Title: CE 20:4;O

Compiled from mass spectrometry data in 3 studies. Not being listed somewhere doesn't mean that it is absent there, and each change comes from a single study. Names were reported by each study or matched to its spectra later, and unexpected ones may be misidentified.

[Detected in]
- blood plasma (Mus musculus) | 2 studies
- blood plasma (Homo sapiens) | 1 study
- heart ventricle (Mus musculus) | 1 study

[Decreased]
- streptozotocin-induced diabetes (16 weeks) vs non-diabetic vehicle, in blood plasma of adult male FVB/NJ mice: 1.6x (n=6)
- caPI3K transgene (homozygous) vs non-transgenic, females, in ventricles of approximately 20-week-old female FVB/N mice: 1.9x (n=12)